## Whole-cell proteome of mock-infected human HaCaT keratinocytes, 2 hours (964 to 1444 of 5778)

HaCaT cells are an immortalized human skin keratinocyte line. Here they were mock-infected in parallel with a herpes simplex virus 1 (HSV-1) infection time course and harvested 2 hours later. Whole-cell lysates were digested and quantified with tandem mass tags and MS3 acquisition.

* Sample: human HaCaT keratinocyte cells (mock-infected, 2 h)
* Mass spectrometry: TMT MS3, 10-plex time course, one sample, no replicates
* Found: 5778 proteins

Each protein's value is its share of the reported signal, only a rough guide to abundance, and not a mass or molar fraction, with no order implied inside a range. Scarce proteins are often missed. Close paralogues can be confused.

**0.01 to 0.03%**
* ACAD9
* ACOX1
* ACP1
* ACSL3
* ACTR1B
* ADAM9
* ADIRF
* ADK
* ADNP
* ADRM1
* ADSL
* ADSS2
* AHCYL2
* AHSA1
* AIFM1
* AIP
* AKAP1
* AKAP8
* AKAP9
* AKR1C3
* ANKFY1
* AP1B1
* AP1G1
* AP2M1
* AP3D1
* APEX1
* APLP2
* APMAP
* ARGLU1
* ARHGAP18
* ARHGEF2
* ARPC2
* ARPC4
* ASH2L
* ASNS
* ATP1B1
* ATP5PB
* ATP5PD
* ATP6V1A
* BAG3
* BAG5
* BASP1
* BICD2
* BIRC6
* BOP1
* BPTF
* BRD4
* BROX
* C6orf132
* C9orf78
* CALB2
* CALCOCO2
* CALML3
* CAPN2
* CAPZA1
* CASK
* CBR1
* CBX3
* CC2D1A
* CCDC50
* CCDC6
* CCDC86
* CD44
* CD9
* CDV3
* CFL2
* CHCHD3
* CHLSN
* CHMP4B
* CIT
* CLASP1
* CLUH
* CMAS
* CMSS1
* CNP
* COA7
* COG2
* COL17A1
* COLGALT1
* CORO1B
* CRIP2
* CRNKL1
* CRYZ
* CSNK1A1
* CSTF2T
* CSTF3
* CTNNB1
* CTNNBL1
* CUL3
* CYCS
* DBI
* DCAF13
* DDX20
* DDX42
* DENR
* DGKA
* DHFR
* DHRS4
* DHX16
* DHX29
* DHX30
* DIAPH3
* DLAT
* DLGAP5
* DLST
* DNAAF5
* DNAJA1
* DNAJB11
* DNAJC19
* DNAJC2
* DNAJC3
* DOCK7
* DPP3
* DRAP1
* DUT
* DYNC1LI2
* DYNLL1
* EBNA1BP2
* ECI2
* EDC4
* EDF1
* EFHD2
* EFL1
* EHBP1
* EHD2
* EIF2B3
* EIF3F
* EIF3M
* ELAC2
* ELOA
* ELOB
* ELP1
* EMC1
* ENSA
* EPCAM
* EPS15L1
* EPS8L2
* ERAP1
* ERC1
* ERLIN1
* ERO1A
* ERP29
* ESRP1
* EXOC1
* EXOC4
* EXOC5
* EXOC7
* F11R
* FAM111B
* FAM120A
* FAM3C
* FAM83B
* FERMT1
* FHL2
* FLOT2
* FUBP3
* G3BP2
* G6PD
* GAPVD1
* GCLC
* GDI1
* GFPT1
* GNL3
* GNL3L
* GNPDA1
* GOLGA3
* GPD2
* GPKOW
* GRHL2
* GRPEL1
* GSR
* GTF2F1
* H2BC26
* HARS1
* HDGFL2
* HECTD1
* HIBADH
* HIBCH
* HIP1R
* HMBS
* HMGB3
* HMGN2
* HNRNPH1
* HNRNPH3
* HNRNPUL1
* HSPA2
* IDH3A
* IDH3B
* IFIT3
* IK
* IL18
* ILF2
* IMPDH1
* INF2
* INPP4B
* IPO7
* IRF6
* IST1
* ISY1
* ITPR3
* IVD
* JPT1
* KDM1A
* KIF14
* KIF15
* KIF21A
* KIF3B
* KLC2
* KMT2A
* KNOP1
* KNTC1
* KPNA2
* KYAT3
* LACTB2
* LAMP1
* LARP4B
* LIG3
* LPCAT2
* LRRC40
* LRRC47
* LSG1
* MAD1L1
* MAOA
* MAP2K1
* MAP7D3
* MAPRE2
* MARK2
* MCCC1
* MCMBP
* MCTS1
* MISP
* MLEC
* MOV10
* MRE11
* MRPL11
* MRPL3
* MRPL48
* MRPS22
* MRPS31
* MRPS5
* MRRF
* MTHFD1L
* MTPAP
* MYCBP2
* MYDGF
* MYO1D
* MYO5A
* NACA
* NANS
* NAP1L1
* NAP1L4
* NDUFA10
* NFKB2
* NFS1
* NLRP2
* NMD3
* NOC2L
* NOMO2
* NOP16
* NPC2
* NPLOC4
* NUFIP2
* NUP107
* NUP155
* NUP50
* NVL
* OBI1
* OGA
* P4HA2
* PACSIN2
* PAPSS1
* PARN
* PARP4
* PBRM1
* PCBP2
* PCID2
* PCM1
* PCNP
* PDHX
* PDLIM5
* PDLIM7
* PEA15
* PFAS
* PFDN1
* PGM1
* PGM3
* PHF5A
* PHF6
* PHIP
* PHLDB2
* PIK3C2A
* PIN4
* PKN2
* PLAA
* PLOD3
* PLS1
* PLXNB2
* PML
* PMM2
* POLD1
* PPA2
* PPAN
* PPFIA1
* PPID
* PPP5C
* PPP6C
* PRDX3
* PRKAA1
* PRPF4
* PSMA2
* PSMA6
* PSMB6
* PSMD4
* PSMD6
* PSMD7
* PSME3IP1
* PSPC1
* PTBP1
* PTBP3
* PTGFRN
* PTMS
* PTPN1
* PTPN11
* PURB
* PUS7
* PXN
* PYCR2
* RAB10
* RAB14
* RAB3GAP1
* RABGAP1
* RAD23B
* RAE1
* RALA
* RALB
* RASAL2
* RBM10
* RBM14
* RBM19
* RBM26
* RBM39
* RBMS2
* RBMX
* RCN1
* RDH11
* RECQL5
* RO60
* RPL38
* RPS14
* RPS15
* RPS25
* RPS6KA1
* RPSA
* RRP1
* RSF1
* RTF1
* RTF2
* RUFY1
* S100A11
* SAP18
* SARNP
* SCAF11
* SCFD1
* SCP2
* SDAD1
* SDHB
* SEC23B
* SEC31A
* SEC63
* SEH1L
* SERPINB1
* SERPINB13
* SERPINB8
* SF3A2
* SGTA
* SH2D4A
* SKIC3
* SKP1
* SLC12A6
* SLC25A13
* SLC25A3
* SLC4A1AP
* SMNDC1
* SMS
* SMU1
* SNRNP40
* SNRPA1
* SNRPB2
* SNX12
* SNX5
* SOD1
* SPAG5
* SPCS2
* SPINT1
* SPTBN2
* SPTLC1
* SRP9
* SRRM2
* SRSF5
* SSBP1
* STAG2
* STK10
* STK3
* STMN1
* STRAP
* STRBP
* STRN3
* STX5
* SUCLG1
* SUGP1
* SUMO3
* SUN1
* SUPT5H
* SUPV3L1
* SURF6
* SYK
* TACC2
* TACC3
* TAF15
* TBCE
* TBL3
* TBRG4
* TCEA1
* TCERG1
* TFG
* THOC2
* THUMPD1
* TIAL1
* TIMM44
* TIPRL
* TK1
* TLN2
* TMF1
* TMX1
* TNC
* TNIK
* TNS3
* TPD52
* TRMT5
* TSNAX
* TSR1
* TTC1
* TTLL12
* TUBA4A
* TUBB
* TUBGCP2
* TUT7
* TXLNA
* TXNDC17
* U2AF2
* UBE2N
* UBE2O
* UBR5
* UGDH
* UHRF1
* UQCRC2
* UQCRFS1
* USP15
* UTP11
* UTP15
* UTP4
* UTP6
* UTRN
* VASP
* VAV2
* VPS26A
* VPS53
* VRK1
* VWA8
* WDR43
* WNK1
* XPNPEP1
* XRN1
* YKT6
* YME1L1
* YTHDF3
* ZC3H18
* ZC3H4
* ZC3HAV1
* ZNF622
* ZNHIT6